Sus scrofa centrosomal protein 192 (SEH1L) [ENSSSCP00000026572]

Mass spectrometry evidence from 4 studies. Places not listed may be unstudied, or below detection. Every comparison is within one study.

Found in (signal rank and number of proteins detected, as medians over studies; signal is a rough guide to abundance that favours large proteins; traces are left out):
- granulosa cells | rank 1500 of 4300 (1 study)
- peripheral blood mononuclear cells | rank 1600 of 2800 (1 study)
- longissimus dorsi muscle | rank 3400 of 5100 (1 study)
- left atrium | rank 3500 of 5200 (1 study)

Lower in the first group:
- longissimus dorsi muscle of large-body Lijiang pigs | 6 months vs 0 months old, large-body Lijiang pigs | 1.6-fold (n=3)